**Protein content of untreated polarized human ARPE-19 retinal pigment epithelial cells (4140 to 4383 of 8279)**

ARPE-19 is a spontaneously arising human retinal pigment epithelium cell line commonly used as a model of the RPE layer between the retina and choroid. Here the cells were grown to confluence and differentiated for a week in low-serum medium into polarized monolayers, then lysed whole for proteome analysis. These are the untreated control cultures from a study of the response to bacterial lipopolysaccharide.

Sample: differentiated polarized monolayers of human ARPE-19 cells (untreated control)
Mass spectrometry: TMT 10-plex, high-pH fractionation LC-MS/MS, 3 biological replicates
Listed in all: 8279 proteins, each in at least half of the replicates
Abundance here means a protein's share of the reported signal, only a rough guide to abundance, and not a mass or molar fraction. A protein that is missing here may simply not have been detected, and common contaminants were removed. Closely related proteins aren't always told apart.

| Rank | Gene name | Name | Abundance (ppm) |
| --- | --- | --- | --- |
| 4140 | EIF2AK4 | eIF-2-alpha kinase GCN2 | 40 |
| 4141 | NDUFB5 | NADH dehydrogenase [ubiquinone] 1 beta subcomplex subunit 5, mitochondrial | 40 |
| 4142 | ENPP4 | Bis(5'-adenosyl)-triphosphatase ENPP4 | 40 |
| 4143 | ADI1 | Acireductone dioxygenase | 40 |
| 4144 | FNBP1 | Formin-binding protein 1 | 40 |
| 4145 | CEBPB | CCAAT/enhancer-binding protein beta | 40 |
| 4146 | DYM | Dymeclin | 40 |
| 4147 | SDC4 | Syndecan-4 | 40 |
| 4148 | EHMT1 | Histone-lysine N-methyltransferase EHMT1 | 40 |
| 4149 | DNAJC19 | Mitochondrial import inner membrane translocase subunit TIM14 | 40 |
| 4150 | LYPLAL1 | Lysophospholipase-like protein 1 | 40 |
| 4151 | ZFPL1 | Zinc finger protein-like 1 | 40 |
| 4152 | TYK2 | Non-receptor tyrosine-protein kinase TYK2 | 40 |
| 4153 | TAF6 | Transcription initiation factor TFIID subunit 6 | 40 |
| 4154 | SCFD2 | Sec1 family domain-containing protein 2 | 40 |
| 4155 | POLA1 | DNA polymerase | 40 |
| 4156 | HSBP1 | Heat shock factor-binding protein 1 | 40 |
| 4157 | DDX39A | ATP-dependent RNA helicase DDX39A | 40 |
| 4158 | PPP6R1 | Serine/threonine-protein phosphatase 6 regulatory subunit 1 | 40 |
| 4159 | MAN2C1 | Alpha-mannosidase 2C1 | 40 |
| 4160 | RAD23A | UV excision repair protein RAD23 homolog A | 40 |
| 4161 | KLC3 | Kinesin light chain 3 | 40 |
| 4162 | DCAF7 | DDB1- and CUL4-associated factor 7 | 40 |
| 4163 | SPG11 | Spatacsin | 40 |
| 4164 | ZNF148 | Zinc finger protein 148 | 40 |
| 4165 | LRCH1 | Leucine-rich repeat and calponin homology domain-containing protein 1 | 40 |
| 4166 | GAS7 | Growth arrest-specific protein 7 | 40 |
| 4167 | MPG | DNA-3-methyladenine glycosylase | 40 |
| 4168 | PDCL3 | Phosducin-like protein 3 | 40 |
| 4169 | PQBP1 | Polyglutamine-binding protein 1 | 40 |
| 4170 | NUP43 | Nucleoporin Nup43 | 40 |
| 4171 | TMLHE | Trimethyllysine dioxygenase, mitochondrial | 40 |
| 4172 | FBXO22 | F-box only protein 22 | 40 |
| 4173 | PTPRJ | Receptor-type tyrosine-protein phosphatase eta | 40 |
| 4174 | GGA3 | ADP-ribosylation factor-binding protein GGA3 | 39 |
| 4175 | INTS8 | Integrator complex subunit 8 | 39 |
| 4176 | POLB | DNA polymerase beta | 39 |
| 4177 | ENPP1 | Ectonucleotide pyrophosphatase/phosphodiesterase family member 1 | 39 |
| 4178 | CD274 | Programmed cell death 1 ligand 1 | 39 |
| 4179 | CENPB | Major centromere autoantigen B | 39 |
| 4180 | BORCS5 | BLOC-1-related complex subunit 5 | 39 |
| 4181 | NCKIPSD | NCK-interacting protein with SH3 domain | 39 |
| 4182 | WDR91 | WD repeat-containing protein 91 | 39 |
| 4183 | EMC3 | ER membrane protein complex subunit 3 | 39 |
| 4184 | MICU2 | Calcium uptake protein 2, mitochondrial | 39 |
| 4185 | HSPB8 | Heat shock protein beta-8 | 39 |
| 4186 | HMBS | Porphobilinogen deaminase | 39 |
| 4187 | NSMCE3 | Non-structural maintenance of chromosomes element 3 homolog | 39 |
| 4188 | BRD1 | Bromodomain-containing protein 1 | 39 |
| 4189 | ZNF24 | Zinc finger protein 24 | 39 |
| 4190 | AAMP | Angio-associated migratory cell protein | 39 |
| 4191 | ZNF687 | Zinc finger protein 687 | 39 |
| 4192 | MMTAG2 | Multiple myeloma tumor-associated protein 2 | 39 |
| 4193 | FAT4 | Protocadherin Fat 4 | 39 |
| 4194 | OSBPL2 | Oxysterol-binding protein-related protein 2 | 39 |
| 4195 | NAXD | ATP-dependent (S)-NAD(P)H-hydrate dehydratase | 39 |
| 4196 | WDR4 | tRNA (guanine-N(7)-)-methyltransferase non-catalytic subunit WDR4 | 39 |
| 4197 | RSPRY1 | RING finger and SPRY domain-containing protein 1 | 39 |
| 4198 | TMED5 | Transmembrane emp24 domain-containing protein 5 | 39 |
| 4199 | MTMR2 | Phosphatidylinositol-3,5-bisphosphate 3-phosphatase MTMR2 | 39 |
| 4200 | EDEM3 | ER degradation-enhancing alpha-mannosidase-like protein 3 | 39 |
| 4201 | PIKFYVE | 1-phosphatidylinositol 3-phosphate 5-kinase | 39 |
| 4202 | ERCC4 | DNA repair endonuclease XPF | 39 |
| 4203 | TMEM205 | Transmembrane protein 205 | 39 |
| 4204 | ORC5 | Origin recognition complex subunit 5 | 39 |
| 4205 | CD99 | CD99 antigen | 39 |
| 4206 | CDYL | Chromodomain Y-like protein | 39 |
| 4207 | RIOK3 | Serine/threonine-protein kinase RIO3 | 39 |
| 4208 | BCAR3 | Breast cancer anti-estrogen resistance protein 3 | 39 |
| 4209 | RAI1 | Retinoic acid-induced protein 1 | 39 |
| 4210 | ADCY9 | Adenylate cyclase type 9 | 39 |
| 4211 | CALB2 | Calretinin | 38 |
| 4212 | CDR2 | Cerebellar degeneration-related protein 2 | 38 |
| 4213 | RBCK1 | RanBP-type and C3HC4-type zinc finger-containing protein 1 | 38 |
| 4214 | SCPEP1 | Retinoid-inducible serine carboxypeptidase | 38 |
| 4215 | SMIM12 | Small integral membrane protein 12 | 38 |
| 4216 | TSSC1 | Protein TSSC1 | 38 |
| 4217 | UQCRH | Cytochrome b-c1 complex subunit 6, mitochondrial | 38 |
| 4218 | LONP2 | Lon protease homolog 2, peroxisomal | 38 |
| 4219 | TAP1 | Antigen peptide transporter 1 | 38 |
| 4220 | SCAI | Protein SCAI | 38 |
| 4221 | FIG4 | Polyphosphoinositide phosphatase | 38 |
| 4222 | ZNF830 | Zinc finger protein 830 | 38 |
| 4223 | TSPAN6 | Tetraspanin-6 | 38 |
| 4224 | DAD1 | Dolichyl-diphosphooligosaccharide--protein glycosyltransferase subunit DAD1 | 38 |
| 4225 | ARIH2 | E3 ubiquitin-protein ligase ARIH2 | 38 |
| 4226 | ATP5F1D | ATP synthase F(1) complex subunit delta, mitochondrial | 38 |
| 4227 | SNX7 | Sorting nexin-7 | 38 |
| 4228 | PRKRIP1 | PRKR-interacting protein 1 | 38 |
| 4229 | RAB24 | Ras-related protein Rab-24 | 38 |
| 4230 | ATG16L1 | Autophagy-related protein 16-1 | 38 |
| 4231 | INTS12 | Integrator complex subunit 12 | 38 |
| 4232 | OGFOD1 | Prolyl 3-hydroxylase OGFOD1 | 38 |
| 4233 | RALB | Ras-related protein Ral-B | 38 |
| 4234 | DCP1A | mRNA-decapping enzyme 1A | 38 |
| 4235 | FASTKD5 | FAST kinase domain-containing protein 5, mitochondrial | 38 |
| 4236 | PUS1 | Pseudouridylate synthase 1 homolog | 38 |
| 4237 | FOXP1 | Forkhead box protein P1 | 38 |
| 4238 | SCAMP2 | Secretory carrier-associated membrane protein 2 | 38 |
| 4239 | IGSF3 | Immunoglobulin superfamily member 3 | 38 |
| 4240 | UBQLN4 | Ubiquilin-4 | 38 |
| 4241 | PFDN4 | Prefoldin subunit 4 | 38 |
| 4242 | MRM3 | rRNA methyltransferase 3, mitochondrial | 38 |
| 4243 | NHERF2 | Na(+)/H(+) exchange regulatory cofactor NHE-RF2 | 38 |
| 4244 | MST4 | Serine/threonine-protein kinase MST4 | 38 |
| 4245 | SCO1 | Protein SCO1 homolog, mitochondrial | 38 |
| 4246 | PCDH1 | Protocadherin-1 | 38 |
| 4247 | IDH3G | Isocitrate dehydrogenase [NAD] subunit gamma, mitochondrial | 38 |
| 4248 | SECISBP2L | Selenocysteine insertion sequence-binding protein 2-like | 38 |
| 4249 | DHRS4 | Dehydrogenase/reductase SDR family member 4 | 38 |
| 4250 | HYI | Hydroxypyruvate isomerase | 38 |
| 4251 | EXOSC7 | Exosome complex component RRP42 | 38 |
| 4252 | WDR7 | WD repeat-containing protein 7 | 38 |
| 4253 | NDUFA8 | NADH dehydrogenase [ubiquinone] 1 alpha subcomplex subunit 8 | 38 |
| 4254 | ARMCX2 | Armadillo repeat-containing X-linked protein 2 | 38 |
| 4255 | GDE1 | Glycerophosphodiester phosphodiesterase 1 | 38 |
| 4256 | KGD4 | Alpha-ketoglutarate dehydrogenase component 4 | 38 |
| 4257 | MAN2A2 | Alpha-mannosidase 2x | 38 |
| 4258 | UBE2J1 | Ubiquitin-conjugating enzyme E2 J1 | 38 |
| 4259 | MAP2K7 | Dual specificity mitogen-activated protein kinase kinase 7 | 38 |
| 4260 | ACP6 | Lysophosphatidic acid phosphatase type 6 | 38 |
| 4261 | ZFYVE26 | Zinc finger FYVE domain-containing protein 26 | 37 |
| 4262 | MAPK9 | Mitogen-activated protein kinase 9 | 37 |
| 4263 | TST | Thiosulfate sulfurtransferase | 37 |
| 4264 | FGD4 | FYVE, RhoGEF and PH domain-containing protein 4 | 37 |
| 4265 | RINT1 | RAD50-interacting protein 1 | 37 |
| 4266 | HMGN5 | High mobility group nucleosome-binding domain-containing protein 5 | 37 |
| 4267 | VAMP3 | Vesicle-associated membrane protein 3 | 37 |
| 4268 | TBC1D24 | TBC1 domain family member 24 | 37 |
| 4269 | MYO9A | Unconventional myosin-IXa | 37 |
| 4270 | C17orf75 | Protein Njmu-R1 | 37 |
| 4271 | EPHX2 | Bifunctional epoxide hydrolase 2 | 37 |
| 4272 | CCS | Copper chaperone for superoxide dismutase | 37 |
| 4273 | NDST1 | Bifunctional heparan sulfate N-deacetylase/N-sulfotransferase 1 | 37 |
| 4274 | NEPRO | Nucleolus and neural progenitor protein | 37 |
| 4275 | DENND10 | DENN domain-containing protein 10 | 37 |
| 4276 | RABEP2 | Rab GTPase-binding effector protein 2 | 37 |
| 4277 | ARMCX1 | Armadillo repeat-containing X-linked protein 1 | 37 |
| 4278 | PIBF1 | Progesterone-induced-blocking factor 1 | 37 |
| 4279 | STK11IP | Serine/threonine-protein kinase 11-interacting protein | 37 |
| 4280 | HSF1 | Heat shock factor protein 1 | 37 |
| 4281 | LRP10 | Low-density lipoprotein receptor-related protein 10 | 37 |
| 4282 | CDK6 | Cyclin-dependent kinase 6 | 37 |
| 4283 | STK3 | Serine/threonine-protein kinase 3 | 37 |
| 4284 | PAFAH1B2 | Platelet-activating factor acetylhydrolase IB subunit alpha2 | 37 |
| 4285 | XXYLT1 | Xyloside xylosyltransferase 1 | 37 |
| 4286 | ATF7IP | Activating transcription factor 7-interacting protein 1 | 37 |
| 4287 | ZNF22 | Zinc finger protein 22 | 37 |
| 4288 | EEFSEC | Selenocysteine-specific elongation factor | 37 |
| 4289 | CASP3 | Caspase-3 | 37 |
| 4290 | GOSR2 | Golgi SNAP receptor complex member 2 | 37 |
| 4291 | ANGPTL4 | Angiopoietin-related protein 4 | 37 |
| 4292 | ALDH3B1 | Aldehyde dehydrogenase family 3 member B1 | 37 |
| 4293 | PDK2 | [Pyruvate dehydrogenase (acetyl-transferring)] kinase isozyme 2, mitochondrial | 37 |
| 4294 | LAMTOR5 | Ragulator complex protein LAMTOR5 | 37 |
| 4295 | CYBRD1 | Plasma membrane ascorbate-dependent reductase CYBRD1 | 37 |
| 4296 | DUS2 | tRNA-dihydrouridine(20) synthase [NAD(P)+]-like | 37 |
| 4297 | FUNDC2 | FUN14 domain-containing protein 2 | 37 |
| 4298 | FOXRED1 | FAD-dependent oxidoreductase domain-containing protein 1 | 37 |
| 4299 | NUF2 | Kinetochore protein Nuf2 | 37 |
| 4300 | SGTB | Small glutamine-rich tetratricopeptide repeat-containing protein beta | 37 |
| 4301 | EPB41L5 | Band 4.1-like protein 5 | 37 |
| 4302 | MBP | Myelin basic protein | 37 |
| 4303 | MRPS28 | Small ribosomal subunit protein bS1m | 37 |
| 4304 | UXS1 | UDP-glucuronic acid decarboxylase 1 | 37 |
| 4305 | ZNF346 | Zinc finger protein 346 | 37 |
| 4306 | ARSB | Arylsulfatase B | 37 |
| 4307 | NRM | Nurim | 37 |
| 4308 | PROS1 | Vitamin K-dependent protein S | 37 |
| 4309 | LARP6 | La-related protein 6 | 37 |
| 4310 | TSPAN4 | Tetraspanin | 37 |
| 4311 | PRPF18 | Pre-mRNA-splicing factor 18 | 37 |
| 4312 | NAB2 | NGFI-A-binding protein 2 | 37 |
| 4313 | MRPS10 | Small ribosomal subunit protein uS10m | 37 |
| 4314 | POLR1F | DNA-directed RNA polymerase I subunit RPA43 | 37 |
| 4315 | RDH13 | Retinol dehydrogenase 13 | 37 |
| 4316 | ATP6AP2 | Renin receptor | 37 |
| 4317 | MFSD10 | Major facilitator superfamily domain-containing protein 10 | 37 |
| 4318 | PFKFB3 | 6-phosphofructo-2-kinase/fructose-2,6-bisphosphatase 3 | 37 |
| 4319 | PLSCR3 | Phospholipid scramblase 3 | 37 |
| 4320 | POLR1C | DNA-directed RNA polymerases I and III subunit RPAC1 | 37 |
| 4321 | GDAP2 | Ganglioside-induced differentiation-associated protein 2 | 37 |
| 4322 | TMEM87B | Transmembrane protein 87B | 36 |
| 4323 | KIN | DNA/RNA-binding protein KIN17 | 36 |
| 4324 | ARMC1 | Armadillo repeat-containing protein 1 | 36 |
| 4325 | RND3 | Rho-related GTP-binding protein RhoE | 36 |
| 4326 | NDUFS5 | NADH dehydrogenase [ubiquinone] iron-sulfur protein 5 | 36 |
| 4327 | IL6ST | Interleukin-6 receptor subunit beta | 36 |
| 4328 | ZNF800 | Zinc finger protein 800 | 36 |
| 4329 | EIF2AK3 | Eukaryotic translation initiation factor 2-alpha kinase 3 | 36 |
| 4330 | HIRA | Protein HIRA | 36 |
| 4331 | GPALPP1 | GPALPP motifs-containing protein 1 | 36 |
| 4332 | EIF1AX | Eukaryotic translation initiation factor 1A, X-chromosomal | 36 |
| 4333 | FBXO38 | F-box only protein 38 | 36 |
| 4334 | UBR3 | E3 ubiquitin-protein ligase UBR3 | 36 |
| 4335 | CLCN7 | H(+)/Cl(-) exchange transporter 7 | 36 |
| 4336 | EED | Polycomb protein EED | 36 |
| 4337 | GPT2 | Alanine aminotransferase 2 | 36 |
| 4338 | UQCC1 | Ubiquinol-cytochrome c reductase complex assembly factor 1 | 36 |
| 4339 | PGP | Glycerol-3-phosphate phosphatase | 36 |
| 4340 | NRDE2 | Nuclear exosome regulator NRDE2 | 36 |
| 4341 | ZNF451 | E3 SUMO-protein ligase ZNF451 | 36 |
| 4342 | P4HTM | Transmembrane prolyl 4-hydroxylase | 36 |
| 4343 | SLC39A7 | Zinc transporter SLC39A7 | 36 |
| 4344 | NTMT1 | N-terminal Xaa-Pro-Lys N-methyltransferase 1 | 36 |
| 4345 | COPS8 | COP9 signalosome complex subunit 8 | 36 |
| 4346 | SMYD3 | Histone-lysine N-methyltransferase SMYD3 | 36 |
| 4347 | AKAP11 | A-kinase anchor protein 11 | 36 |
| 4348 | TOR1B | Torsin-1B | 36 |
| 4349 | NT5C | 5'(3')-deoxyribonucleotidase, cytosolic type | 36 |
| 4350 | BCLAF3 | BCLAF1 and THRAP3 family member 3 | 36 |
| 4351 | C1GALT1 | Glycoprotein-N-acetylgalactosamine 3-beta-galactosyltransferase 1 | 36 |
| 4352 | METTL16 | RNA N(6)-adenosine-methyltransferase METTL16 | 36 |
| 4353 | LENG8 | Leukocyte receptor cluster member 8 | 36 |
| 4354 | SMURF2 | E3 ubiquitin-protein ligase SMURF2 | 36 |
| 4355 | ANXA8L1 | Annexin A8-like protein 1 | 36 |
| 4356 | WLS | Protein wntless homolog | 36 |
| 4357 | PIK3CA | Phosphatidylinositol 4,5-bisphosphate 3-kinase catalytic subunit alpha isoform | 36 |
| 4358 | PHF2 | Lysine-specific demethylase PHF2 | 36 |
| 4359 | CLPP | ATP-dependent Clp protease proteolytic subunit, mitochondrial | 36 |
| 4360 | BUD13 | BUD13 homolog | 36 |
| 4361 | HDAC6 | Protein deacetylase HDAC6 | 36 |
| 4362 | ATL2 | Atlastin-2 | 36 |
| 4363 | TRIM21 | E3 ubiquitin-protein ligase TRIM21 | 36 |
| 4364 | ORC2 | Origin recognition complex subunit 2 | 36 |
| 4365 | WAC | WW domain-containing adapter protein with coiled-coil | 36 |
| 4366 | NME1 | Nucleoside diphosphate kinase A | 36 |
| 4367 | DCK | Deoxycytidine kinase | 36 |
| 4368 | GDAP1 | Ganglioside-induced differentiation-associated protein 1 | 36 |
| 4369 | PSMG1 | Proteasome assembly chaperone 1 | 36 |
| 4370 | CLN5 | Bis(monoacylglycero)phosphate synthase CLN5 | 36 |
| 4371 | PHAX | Phosphorylated adapter RNA export protein | 36 |
| 4372 | KCTD10 | BTB/POZ domain-containing adapter for CUL3-mediated RhoA degradation protein 3 | 35 |
| 4373 | CCNK | Cyclin-K | 35 |
| 4374 | SAMD4B | Protein Smaug homolog 2 | 35 |
| 4375 | FASTKD2 | FAST kinase domain-containing protein 2, mitochondrial | 35 |
| 4376 | BMPR2 | Bone morphogenetic protein receptor type-2 | 35 |
| 4377 | TMEM201 | Transmembrane protein 201 | 35 |
| 4378 | SYNRG | Synergin gamma | 35 |
| 4379 | CDKN1A | Cyclin-dependent kinase inhibitor 1 | 35 |
| 4380 | RBP1 | Retinol-binding protein 1 | 35 |
| 4381 | MTHFD2 | Bifunctional methylenetetrahydrofolate dehydrogenase/cyclohydrolase, mitochondrial | 35 |
| 4382 | DUSP23 | Dual specificity protein phosphatase 23 | 35 |
| 4383 | LGALS8 | Galectin-8 | 35 |